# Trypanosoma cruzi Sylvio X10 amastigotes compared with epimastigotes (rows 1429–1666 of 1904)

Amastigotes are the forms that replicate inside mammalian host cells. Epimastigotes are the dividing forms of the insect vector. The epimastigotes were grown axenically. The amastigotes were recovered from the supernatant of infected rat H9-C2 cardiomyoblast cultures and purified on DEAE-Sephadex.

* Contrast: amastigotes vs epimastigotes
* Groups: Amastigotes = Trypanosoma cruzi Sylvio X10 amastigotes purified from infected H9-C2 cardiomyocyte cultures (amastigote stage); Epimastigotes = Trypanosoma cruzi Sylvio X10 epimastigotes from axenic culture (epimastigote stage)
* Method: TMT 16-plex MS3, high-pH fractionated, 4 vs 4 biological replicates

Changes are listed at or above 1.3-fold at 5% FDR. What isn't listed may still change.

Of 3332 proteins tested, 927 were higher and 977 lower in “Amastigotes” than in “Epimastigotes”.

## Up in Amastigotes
Gene	Name	Fold change	Replicates agreeing	q
TCDM_08178	Lysine--tRNA ligase	1.7x	4/4	0.005
TCDM_07527	Cytochrome b5 heme-binding domain-containing protein	1.7x	4/4	0.04
TCDM_02746	Flagellum attachment zone protein 8	1.7x	4/4	0.001
C3747_147g82	C3H1-type domain-containing protein	1.7x	4/4	0.02
TCDM_05540	Cytoskeleton-associated protein CAP5.5	1.7x	4/4	0.0006
C4B63_7g425	Putative cell differentiation protein	1.7x	4/4	0.01
PEPM	phosphoenolpyruvate mutase	1.7x	4/4	0.001
TCDM_14526	Phosphoglycerate kinase	1.7x	4/4	0.002
Tc00.1047053511807.50	Uncharacterized protein	1.7x	4/4	0.02
TCDM_10080	Obg-like ATPase 1	1.7x	4/4	0.007
C4B63_78g28	RNA-binding protein	1.7x	4/4	0.02
C4B63_95g34	Putative mitochondrial processing peptidase alpha subunit	1.7x	4/4	0.004
C4B63_9g248	Intraflagellar transport protein 43	1.7x	4/4	0.02
C3747_91g73	Spindle assembly abnormal protein 6 N-terminal domain-containing protein	1.7x	4/4	0.006
C4B63_137g41	Putative heat shock protein 70 (Hsp70)	1.7x	4/4	0.007
C4B63_173g8	Putative small GTP-binding protein RAB6	1.7x	4/4	0.04
Tc00.1047053507771.90	Nuclear pore complex protein	1.7x	4/4	0.003
C3747_15g392	Putative maoC-like dehydratase	1.7x	4/4	0.01
C3747_103g120	Flagellum attachment zone protein 14	1.7x	4/4	0.009
C4B63_104g78	Calreticulin	1.7x	4/4	0.008
C4B63_224g23	Putative metacaspase	1.7x	4/4	0.006
C4B63_19g76	Uncharacterized protein	1.7x	4/4	0.02
ECC02_003292	Clu domain-containing protein	1.7x	4/4	0.02
TCDM_03446	CCR4-NOT transcription complex subunit 10	1.7x	4/4	0.005
C4B63_41g229	Flagellum attachment zone protein 2	1.7x	4/4	0.01
TCDM_07659	Isocitrate dehydrogenase	1.7x	4/4	0.02
C3747_43g150	Uncharacterized protein	1.7x	3/3	0.03
C4B63_112g19	Putative proteasome beta 3 subunit	1.7x	4/4	0.003
TCDM_06824	Carnitine O-palmitoyltransferase II	1.7x	4/4	0.01
TCDM_08628	Serine/threonine protein phosphatase	1.7x	4/4	0.01
C3747_43g82	DUF2779 domain-containing protein	1.7x	4/4	0.02
C4B63_128g43	adenylate cyclase	1.7x	4/4	0.01
C3747_111g832c	Uncharacterized protein	1.6x	4/4	0.02
C4B63_22g183	Uncharacterized protein	1.6x	4/4	0.01
TCDM_04570	Serine/threonine-protein phosphatase	1.6x	4/4	0.003
TCDM_04595	Carbonic anhydrase-like protein	1.6x	4/4	0.002
Tc00.1047053504231.20	Dymeclin	1.6x	4/4	0.02
C3747_96g14	Uncharacterized protein	1.6x	4/4	0.01
C4B63_59g118	ribose-phosphate diphosphokinase	1.6x	4/4	0.03
C3747_49g156	Uncharacterized protein	1.6x	4/4	0.002
C3747_15g225	Vacuolar import/degradation Vid27 C-terminal domain-containing protein	1.6x	4/4	0.01
TCDM_04049	DUF1479 domain protein	1.6x	4/4	0.05
C4B63_61g20	Putative vesicle transport v-SNARE protein	1.6x	4/4	0.004
TCDM_04724	Endonuclease/exonuclease/phosphatase domain-containing protein	1.6x	4/4	0.02
TCDM_09783	Uncharacterized protein	1.6x	4/4	0.001
Tc00.1047053506401.220	Electron transfer flavoprotein-ubiquinone oxidoreductase	1.6x	4/4	0.007
C3747_14g96	Uncharacterized protein	1.6x	4/4	0.01
C4B63_24g190	Importin N-terminal domain-containing protein	1.6x	4/4	0.007
Tc00.1047053508707.224	Tubulin-specific chaperone A	1.6x	4/4	0.01
MOQ_008090	Epsilon tubulin, putative	1.6x	4/4	0.005
Tc00.1047053508507.50	Stress-response A/B barrel domain-containing protein	1.6x	4/4	0.008
C4B63_6g444	Putative phosphonopyruvate decarboxylase	1.6x	4/4	0.01
TCDM_02809	Ubiquitin-like domain-containing protein	1.6x	4/4	0.01
Tc00.1047053508851.59	ATP synthase, putative	1.6x	4/4	0.004
C4B63_48g23	nicotinate phosphoribosyltransferase	1.6x	4/4	0.03
C3747_117g71	RNA helicase	1.6x	4/4	0.001
C4B63_17g128	Putative cleavage and polyadenylation specificity factor-like protein	1.6x	4/4	0.003
TCDM_02938	Branchpoint-bridging protein	1.6x	4/4	0.009
TCDM_01197	Cytochrome-c oxidase	1.6x	4/4	0.007
C4B63_7g98	non-specific serine/threonine protein kinase	1.6x	4/4	0.02
MOQ_008948	Protein kinase, putative	1.6x	4/4	0.02
TCDM_04429	Exportin 1	1.6x	4/4	0.003
C4B63_10g303	Transmembrane 9 superfamily member	1.6x	4/4	0.03
C4B63_163g28	Guanine nucleotide-binding protein subunit beta-like protein	1.6x	4/4	0.007
TCDM_08090	ATP synthase subunit beta	1.6x	4/4	0.0005
C3747_25g32	Glycosyl hydrolase	1.6x	4/4	0.02
TCDM_02058	Uncharacterized protein	1.6x	4/4	0.002
C3747_1g162	Uncharacterized protein	1.6x	4/4	0.02
C3747_412g78c	Putative DNA-directed RNA polymerase subunit	1.6x	4/4	0.02
TCDM_00259	Enoyl-CoA hydratase	1.6x	4/4	0.004
Tc00.1047053510655.40	Uncharacterized protein	1.6x	4/4	0.03
Tc00.1047053510381.20	ABC transporter, putative	1.6x	4/4	0.03
TCDM_01843	Lanosterol synthase	1.6x	4/4	0.01
C3747_22g1374c	Putative centrin-4	1.6x	4/4	0.02
C3747_9g218	Pumilio-repeat, RNA-binding protein	1.6x	4/4	0.01
C4B63_2g2395c	DNA-directed RNA polymerase RBP11-like dimerisation domain-containing protein	1.6x	4/4	0.02
TCDM_02435	Coatomer subunit alpha	1.6x	4/4	0.002
C4B63_8g485	Glutathione peroxidase	1.6x	4/4	0.004
C4B63_25g185	Putative ATP-dependent RNA helicase	1.6x	4/4	0.004
C4B63_13g263	Mannosyltransferase	1.6x	4/4	0.02
C4B63_137g49	Uncharacterized protein	1.6x	4/4	0.02
TCDM_00189	glycerol kinase	1.6x	4/4	0.03
TCDM_03710	Nuclear lim interactor-interacting factor	1.6x	3/3	0.04
MOQ_004387	PRP8 protein	1.6x	4/4	0.03
C4B63_4g515	Uncharacterized protein	1.5x	4/4	0.02
Tc00.1047053504057.97	Suppressive immunomodulating factor	1.5x	4/4	0.02
C4B63_7g404	Putative Cytoplasmic dynein 2 heavy chain (DYNC2H1)	1.5x	4/4	0.01
Tc00.1047053509153.120	Medium-chain specific acyl-CoA dehydrogenase, mitochondrial	1.5x	4/4	0.008
TCDM_01135	Intraflagellar transport protein 122 homolog	1.5x	4/4	0.02
C4B63_104g103	Putative zinc transporter	1.5x	4/4	0.02
C4B63_22g312	Phosphoglycerate kinase	1.5x	4/4	0.002
C4B63_7g59	PPM-type phosphatase domain-containing protein	1.5x	4/4	0.004
TCDM_06586	Uncharacterized protein	1.5x	4/4	0.03
C4B63_41g208	Serine/threonine-protein phosphatase	1.5x	4/4	0.01
act	Actin	1.5x	4/4	0.005
C4B63_31g220	Uncharacterized protein	1.5x	4/4	0.03
Tc00.1047053507677.50	Uncharacterized protein	1.5x	4/4	0.02
Tc00.1047053508197.20	ADP-ribosylation factor, putative	1.5x	4/4	0.008
C3747_1g170	4E-interacting protein	1.5x	4/4	0.04
C4B63_63g145	Putative retrotransposon hot spot (RHS) protein	1.5x	4/4	0.001
C4B63_2g214	Uncharacterized protein	1.5x	4/4	0.01
C3747_113g88	Leucine-rich repeat, ribonuclease inhibitor subtype domain-containing protein	1.5x	4/4	0.02
C4B63_42g47	DJ-1/PfpI domain-containing protein	1.5x	4/4	0.01
TCDM_11033	Retrotransposon hot spot (RHS) protein	1.5x	4/4	0.03
C4B63_7g145	Uncharacterized protein	1.5x	4/4	0.007
TCDM_14195	Heat shock protein 20	1.5x	4/4	0.02
C4B63_19g11	Uncharacterized protein	1.5x	4/4	0.02
TCDM_08179	Acetylornithine deacetylase	1.5x	4/4	0.02
C4B63_38g167	Putative spermidine synthase	1.5x	4/4	0.01
C4B63_30g225	t-SNARE coiled-coil homology domain-containing protein	1.5x	4/4	0.02
TCDM_11424	C2 domain-containing protein	1.5x	4/4	0.02
C3747_50g161	FAM91 N-terminal domain-containing protein	1.5x	4/4	0.04
ECC02_008867	Acid phosphatase	1.5x	4/4	0.008
TCDM_14309	Small ubiquitin protein	1.5x	4/4	0.02
C4B63_25g254	Uncharacterized protein	1.5x	4/4	0.04
C4B63_11g488	Putative rac serine-threonine kinase	1.5x	4/4	0.004
C3747_172g69	Putative GTP-binding protein	1.5x	4/4	0.04
C3747_58g318	Putative transcription activator	1.5x	4/4	0.04
Gpi	Glucose-6-phosphate isomerase	1.5x	4/4	0.03

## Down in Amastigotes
Symbol	Protein	Fold change	Replicates agreeing	q
TCDM_07590	Eukaryotic translation initiation factor 3 subunit I	1.9x	4/4	0.001
Tc00.1047053509455.114	Uncharacterized protein	1.9x	3/3	0.05
Tc00.1047053506289.40	Uncharacterized protein	1.9x	3/3	0.04
C3747_181g50	Putative GTP-binding protein	1.9x	4/4	0.002
Tc00.1047053503453.10	NADH-ubiquinone oxidoreductase complex I subunit	1.9x	4/4	0.02
p23B	p23B protein	1.9x	4/4	0.003
C4B63_22g161	Putative calpain-like cysteine peptidase	1.8x	3/3	0.02
TCDM_00169	Cystathione gamma lyase	1.8x	4/4	0.02
Tc00.1047053510911.50	Glycine cleavage system P protein	1.8x	4/4	0.008
C4B63_55g246c	LSM domain-containing protein	1.8x	3/3	0.005
C4B63_253g14	Uncharacterized protein	1.8x	4/4	0.009
C4B63_284g5	Putative antigenic protein	1.8x	3/3	0.02
C4B63_30g242	peptidyl-tRNA hydrolase	1.8x	4/4	0.004
C4B63_38g74	Elongin-C	1.8x	4/4	0.03
MOQ_004871	J domain-containing protein	1.8x	4/4	0.005
Tc00.1047053508277.140	phosphomevalonate kinase	1.8x	4/4	0.002
TC3_47I12.8	TC3_47I12.8	1.8x	4/4	0.009
C4B63_12g206	START domain-containing protein	1.8x	4/4	0.01
TCDM_07985	Pitrilysin-like metalloprotease	1.8x	4/4	0.02
C4B63_18g204	3-hydroxy-3-methylglutaryl coenzyme A reductase	1.8x	4/4	0.0005
Tc00.1047053506925.120	Eukaryotic translation initiation factor 5A	1.8x	4/4	0.01
TCDM_02885	Phosphoribosylpyrophosphate synthetase	1.8x	4/4	0.002
C4B63_37g368	Proline dehydrogenase	1.8x	4/4	0.002
TCDM_06415	Leucine-rich repeat protein (LRRP)	1.8x	4/4	0.008
C3747_28g332	Uncharacterized protein	1.8x	4/4	0.03
TCDM_00560	Methionine aminopeptidase	1.8x	4/4	0.0008
C4B63_278g5	Threonylcarbamoyladenosine tRNA methylthiotransferase	1.8x	3/3	0.05
C3747_87g71	Uncharacterized protein	1.8x	3/3	0.009
TCDM_03646	Vacuolar ATP synthase subunit d	1.8x	3/3	0.02
C3747_14g68	Multicopper oxidase	1.8x	3/3	0.04
ECC02_009756	Long-chain-fatty-acid-CoA ligase protein	1.8x	4/4	0.003
C4B63_69g57c	Thioredoxin	1.8x	4/4	0.03
TCTS-193	Trans-sialidase homolog	1.8x	3/3	0.04
ECC02_002331	EF-hand domain-containing protein	1.8x	4/4	0.02
Tc00.1047053508785.10	Metaxin glutathione S-transferase domain-containing protein	1.8x	4/4	0.004
C3747_6g225	Uncharacterized protein	1.8x	4/4	0.001
C4B63_18g240	Uncharacterized protein	1.8x	4/4	0.01
C4B63_43g168	Uncharacterized protein	1.8x	3/3	0.01
TCDM_09340	Kinetoplast polyadenylation/uridylation factor 1	1.8x	4/4	0.03
TCDM_05104	UDP-GlcNAc:polypeptide N-acetylglucosaminyltransferase	1.8x	4/4	0.007
TCDM_05797	Dynein axonemal assembly factor 4	1.8x	4/4	0.002
ECC02_007059	TOG domain-containing protein	1.8x	4/4	0.005
MOQ_009306	NADP-dependent alcohol hydrogenase, putative	1.8x	4/4	0.02
C4B63_13g295	Putative pumilio/PUF RNA binding protein 6	1.8x	4/4	0.02
O61084	malate dehydrogenase	1.8x	4/4	0.008
C3747_90g160	Uncharacterized protein	1.8x	4/4	0.01
C3747_146g100	cytochrome-b5 reductase	1.8x	4/4	0.004
C4B63_8g162	Mucin-associated surface protein (MASP)	1.8x	3/3	0.01
C4B63_141g14	Putative retrotransposon hot spot (RHS) protein	1.8x	4/4	0.009
TCDM_06638	Fe2OG dioxygenase domain-containing protein	1.8x	4/4	0.006
MOQ_001404	Cullin 2, putative	1.8x	4/4	0.001
C4B63_2g176	Putative elongation factor 1-alpha	1.8x	4/4	0.005
C4B63_6g532	Saccharopine dehydrogenase NADP binding domain-containing protein	1.8x	4/4	0.003
TCDM_08701	propanoyl-CoA C-acyltransferase	1.8x	4/4	0.006
ECC02_007016	TFIIS N-terminal domain-containing protein	1.8x	4/4	0.005
C4B63_117g54	Dynein axonemal assembly factor 10	1.8x	4/4	0.01
C3747_9g251	Putative calpain cysteine peptidase	1.8x	4/4	0.03
C3747_65g65	Uncharacterized protein	1.8x	4/4	0.02
C3747_148g104	Peptide deformylase	1.8x	4/4	0.01
C4B63_13g189	Putative ubiquitin-like protein	1.7x	4/4	0.004
C4B63_47g33	Malate dehydrogenase	1.7x	4/4	0.01
C4B63_25g105	Putative ATP-dependent helicase	1.7x	4/4	0.01
C4B63_14g188	Uncharacterized protein	1.7x	4/4	0.002
C4B63_87g12	Putative cytochrome c1, heme protein, mitochondrial	1.7x	3/3	0.05
Tc00.1047053506925.150	Protein phosphatase, putative	1.7x	4/4	0.001
TCDM_00877	E3 ubiquitin-protein ligase listerin	1.7x	4/4	0.03
C3747_62g150	Uncharacterized protein	1.7x	4/4	0.04
C4B63_8g47	Putative telomerase component	1.7x	4/4	0.002
C4B63_52g177	Putative glutathione-S-transferase/glutaredoxin	1.7x	4/4	0.05
C4B63_31g46	Structural maintenance of chromosomes protein	1.7x	4/4	0.004
C4B63_8g522	Importin N-terminal domain-containing protein	1.7x	4/4	0.03
C4B63_2g702	Putative Gim5A protein	1.7x	4/4	0.001
C3747_47g117	UBX domain-containing protein	1.7x	4/4	0.004
C4B63_118g20	Putative retrotransposon hot spot (RHS) protein	1.7x	4/4	0.03
C3747_234g20	Putative Cytochrome oxidase c subunit VIb	1.7x	4/4	0.004
ECC02_002542	Retrotransposon hot spot (RHS) protein	1.7x	3/3	0.03
C4B63_7g234	Signal recognition particle subunit SRP68	1.7x	4/4	0.001
C3747_172g19	MIF4G domain-containing protein	1.7x	3/3	0.05
C4B63_35g99	Flagellar calcium-binding 24 kDa protein	1.7x	3/3	0.02
C4B63_605g2	Putative retrotransposon hot spot (RHS) protein	1.7x	3/3	0.01
C3747_250g52	Putative lectin	1.7x	4/4	0.02
TCDM_05149	Transmembrane protein	1.7x	4/4	0.008
TCDM_07957	U3 small nucleolar RNA-associated protein 6	1.7x	4/4	0.04
C3747_23g342	ubiquitinyl hydrolase 1	1.7x	4/4	0.02
Tc00.1047053510877.120	NADPH-dependent FMN/FAD containing oxidoreductase, putative	1.7x	4/4	0.01
C4B63_63g16	CCT-theta	1.7x	4/4	0.002
Tc00.1047053508409.210	Hsc70-interacting protein, putative	1.7x	4/4	0.002
C4B63_2g536	Putative diacylglycerol acyltransferase	1.7x	4/4	0.03
C3747_299g11	Putative guanine-nucleotide-exchange-factor	1.7x	4/4	0.008
C3747_76g225	Macro domain-containing protein	1.7x	3/3	0.02
MOQ_001111	Peptidase S54 rhomboid domain-containing protein	1.7x	3/3	0.04
Tc00.1047053506213.80	60S ribosomal protein L17, putative	1.7x	4/4	0.008
MOQ_004370	Polyadenylate-binding protein	1.7x	4/4	0.003
C4B63_73g70	Putative retrotransposon hot spot (RHS) protein	1.7x	3/3	0.01
C3747_1g43	FCP1 homology domain-containing protein	1.7x	4/4	0.005
C3747_29g243	Putative Alpha/beta hydrolase family	1.7x	4/4	0.004
C4B63_304g13	Putative nucleosome assembly protein	1.7x	4/4	0.003
TCDM_03179	TATA-binding protein interacting (TIP20) domain-containing protein	1.7x	4/4	0.01
C3747_133g203c	Putative calpain-like cysteine peptidase	1.7x	4/4	0.01
C4B63_38g158	Polymerase nucleotidyl transferase domain-containing protein	1.7x	3/3	0.03
TCDM_06071	3-ketoacyl-CoA reductase	1.7x	4/4	0.01
MOQ_001810	Serine aminopeptidase S33 domain-containing protein	1.7x	4/4	0.02
C4B63_30g261	deoxyribose-phosphate aldolase	1.7x	4/4	0.005
TCDM_01508	DUF4139 domain-containing protein	1.7x	4/4	0.01
C4B63_57g111	RNA uridylyltransferase	1.7x	4/4	0.02
Tc00.1047053503719.20	Small ribosomal subunit protein uS2	1.7x	4/4	0.01
C4B63_52g161	tyrosine--tRNA ligase	1.7x	4/4	0.003
ECC02_011623	Peptidase M20 dimerisation domain-containing protein	1.7x	4/4	0.04
SAHH	Adenosylhomocysteinase	1.7x	4/4	0.0005
C3747_43g94	mRNA (guanine-N(7))-methyltransferase	1.7x	4/4	0.003
C4B63_37g414	Putative retrotransposon hot spot (RHS) protein	1.6x	4/4	0.01
C3747_1g766	Serine aminopeptidase S33 domain-containing protein	1.6x	4/4	0.02
C4B63_14g218	Pentacotripeptide-repeat region of PRORP domain-containing protein	1.6x	4/4	0.003
C3747_10g436	Putative mitochondrial RNA binding protein	1.6x	4/4	0.006
TCDM_02683	T-complex protein 1 subunit alpha	1.6x	4/4	0.002
C4B63_76g58	Tripartite attachment complex protein 102	1.6x	4/4	0.02
TCDM_04160	Mitochondrial RNA binding complex 1 subunit	1.6x	4/4	0.004
TCDM_06504	Flagellar attachment zone protein 1 conserved domain-containing protein	1.6x	4/4	0.03
TCDM_02281	Short-chain dehydrogenase	1.6x	4/4	0.01